**PS 18:0_18:1**

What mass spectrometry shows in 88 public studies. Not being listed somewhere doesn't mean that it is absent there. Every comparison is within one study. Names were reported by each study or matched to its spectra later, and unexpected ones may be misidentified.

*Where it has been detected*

- blood plasma (Homo sapiens): 11 studies
- liver (Mus musculus): 6 studies
- MIA PaCa-2 cells (Homo sapiens): 3 studies
- brain (Mus musculus): 3 studies
- cecal contents (Mus musculus): 3 studies
- skeletal muscle (Bos taurus): 2 studies
- HEK293 cells (Homo sapiens): 2 studies
- iPSC-derived microglia (Homo sapiens): 2 studies
- PANC-1 cells (Homo sapiens): 2 studies
- Hep3B cells (Homo sapiens): 2 studies
- heart (Mus musculus): 2 studies
- ear skin (Mus musculus): 2 studies
- basal ganglia (Mus musculus): 2 studies
- cerebellum (Mus musculus): 2 studies
- cerebral cortex (Mus musculus): 2 studies
- hippocampus (Mus musculus): 2 studies
- hypothalamus (Mus musculus): 2 studies
- medulla (Mus musculus): 2 studies
- midbrain (Mus musculus): 2 studies
- olfactory bulb (Mus musculus): 2 studies
- pons (Mus musculus): 2 studies
- thalamus (Mus musculus): 2 studies
- cerebrum (Mus musculus): 2 studies
- right ventricle (Ovis aries): 2 studies
- right ventricle (Rattus norvegicus): 2 studies
- MDCK cells (Canis lupus familiaris): 1 study
- 1771 cells (Canis lupus familiaris): 1 study
- 17CM98 cells (Canis lupus familiaris): 1 study
- Abram cells (Canis lupus familiaris): 1 study
- Angus cells (Canis lupus familiaris): 1 study
- Bliley cells (Canis lupus familiaris): 1 study
- C2 cells (Canis lupus familiaris): 1 study
- CML10C2 cells (Canis lupus familiaris): 1 study
- CML6M cells (Canis lupus familiaris): 1 study
- CMT12 cells (Canis lupus familiaris): 1 study
- CMT27 cells (Canis lupus familiaris): 1 study
- CTAC cells (Canis lupus familiaris): 1 study
- Cindy-HSA cells (Canis lupus familiaris): 1 study
- D17 cells (Canis lupus familiaris): 1 study
- DH82 cells (Canis lupus familiaris): 1 study
- Den-HSA cells (Canis lupus familiaris): 1 study
- Gracie cells (Canis lupus familiaris): 1 study
- HMPOS cells (Canis lupus familiaris): 1 study
- Jones cells (Canis lupus familiaris): 1 study
- Kinsey cells (Canis lupus familiaris): 1 study
- McKinley cells (Canis lupus familiaris): 1 study
- Moresco cells (Canis lupus familiaris): 1 study
- Nike cells (Canis lupus familiaris): 1 study
- OS24 cells (Canis lupus familiaris): 1 study
- OSA8 cells (Canis lupus familiaris): 1 study
- PARKS cells (Canis lupus familiaris): 1 study
- SB cells (Canis lupus familiaris): 1 study
- STSA-1 cells (Canis lupus familiaris): 1 study
- Tyler1 cells (Canis lupus familiaris): 1 study
- Tyler2 cells (Canis lupus familiaris): 1 study
- Yamane cells (Canis lupus familiaris): 1 study
- skeletal muscle (Danio rerio): 1 study
- whole body (Haemonchus contortus): 1 study
- K562 cells (Homo sapiens): 1 study
- tongue (Homo sapiens): 1 study
- liver (Homo sapiens): 1 study
- dedifferentiated liposarcoma cells (Homo sapiens): 1 study
- subcutaneous adipose tissue (Homo sapiens): 1 study
- visceral adipose tissue (Homo sapiens): 1 study
- cerebrospinal fluid (Homo sapiens): 1 study
- MDA-MB-231 cells (Homo sapiens): 1 study
- bone (Homo sapiens): 1 study
- fallopian tube epithelial cells (Homo sapiens): 1 study
- ovarian cancer cells (Homo sapiens): 1 study
- A375 cells (Homo sapiens): 1 study
- A549 cells (Homo sapiens): 1 study
- A549 cells (Homo sapiens with Rickettsia parkeri): 1 study
- hippocampus (Homo sapiens): 1 study
- aortic valve (Homo sapiens): 1 study
- U2OS cells (Homo sapiens): 1 study
- blood (Homo sapiens): 1 study
- HAP1 cells (Homo sapiens): 1 study
- RCC4 cells (Homo sapiens): 1 study
- dorsolateral prefrontal cortex (Homo sapiens): 1 study
- adipocyte spheroids (Homo sapiens): 1 study
- microglia (Homo sapiens): 1 study
- white adipose tissue (Homo sapiens): 1 study
- blood serum (Macaca fascicularis): 1 study
- hepatic portal vein serum (Macaca fascicularis): 1 study
- brain (Mesocricetus auratus): 1 study
- C2C12 cells (Mus musculus): 1 study
- adrenal gland (Mus musculus): 1 study
- brown adipose tissue (Mus musculus): 1 study
- eye (Mus musculus): 1 study
- kidney (Mus musculus): 1 study
- skeletal muscle (Mus musculus): 1 study
- small intestine (Mus musculus): 1 study
- testis (Mus musculus): 1 study
- white adipose tissue (Mus musculus): 1 study
- cecal contents (Mus musculus with Clostridioides difficile): 1 study
- optic nerve (Mus musculus): 1 study
- cecum (Mus musculus with Escherichia coli): 1 study
- cecum (Mus musculus): 1 study
- retina (Mus musculus): 1 study
- spleen B cells (Mus musculus): 1 study
- lung airways (Mus musculus): 1 study
- cultured kidney cells (Mus musculus): 1 study
- lung (Mus musculus): 1 study
- lung (Mus musculus with Mycobacterium tuberculosis): 1 study
- adipose tissue (Mus musculus): 1 study
- blood plasma (Mus musculus): 1 study
- colon mucosa (Mus musculus): 1 study
- inguinal adipose tissue (Mus musculus): 1 study
- perigonadal adipose tissue (Mus musculus): 1 study
- stomach contents (Mus musculus): 1 study
- proximal small intestine contents (Mus musculus): 1 study
- mid small intestine contents (Mus musculus): 1 study
- distal small intestine contents (Mus musculus): 1 study
- colon contents (Mus musculus): 1 study
- bone marrow myeloid cells (Mus musculus): 1 study
- liver tumor (Mus musculus): 1 study
- gastrocnemius muscle (Mus musculus): 1 study
- microglia (Mus musculus): 1 study
- spinal cord (Mus musculus): 1 study
- bone marrow-derived macrophages (Mus musculus): 1 study
- cortex (Mus musculus): 1 study
- spleen (Myotis lucifugus): 1 study
- spleen (Myotis lucifugus with Pseudogymnoascus destructans): 1 study
- white adipose tissue (Myotis lucifugus): 1 study
- blood plasma (Rattus norvegicus): 1 study
- blood serum (Rattus norvegicus): 1 study
- gastrocnemius muscle (Rattus norvegicus): 1 study
- heart (Rattus norvegicus): 1 study
- kidney (Rattus norvegicus): 1 study
- lung (Rattus norvegicus): 1 study
- liver (Rattus norvegicus): 1 study
- brown adipose tissue (Rattus norvegicus): 1 study
- white adipose tissue (Rattus norvegicus): 1 study
- optic chiasm (Xenopus laevis): 1 study

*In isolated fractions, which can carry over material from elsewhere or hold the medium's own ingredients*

- skeletal muscle, mitochondria (Mus musculus): 1 study

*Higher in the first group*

- pansteatitis vs healthy, in males [adipose tissue of wild-caught male Mozambique tilapia from Loskop Dam]: 5.7x (n=9)
- high-fat high-sugar diet vs chow diet control [peripheral blood serum of aged male cynomolgus macaques]: 2.7x (n=3)
- 16 weeks vs 3 weeks old [cerebellum of male and female C57BL/6NCrl mice]: 2.3x (n=16)
- 16 weeks vs 3 weeks old [cerebral cortex of male and female C57BL/6NCrl mice]: 1.7x (n=16)
- amoxicillin vs vehicle [luminal contents of the colon of C57BL/6 mice]: 3.3x (n=5)
- Fads2 knockout vs wild type [skeletal muscle of 8-10 week old male C57BL/6J mice]: 1.6x (n=3)

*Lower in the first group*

- calcific vs mildly diseased section [tricuspid aortic valve tissue from male patients with fibro-calcific aortic valve disease]: 2.1x (n=8)
- calcific vs mildly diseased section [bicuspid aortic valve tissue from male patients with fibro-calcific aortic valve disease]: 2.8x (n=4)
- sulfatide deficiency vs control [cerebrum of adult CST fl/fl mice]: 1.5x (n=6)
- house dust mite sensitization vs saline, filtered air [microdissected lung airways of adult male BALB/c mice]: 2.6x (n=8)

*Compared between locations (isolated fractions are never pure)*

- cerebellum vs cerebral cortex, both 16 weeks old [Mus musculus]: 1.8x higher (n=16)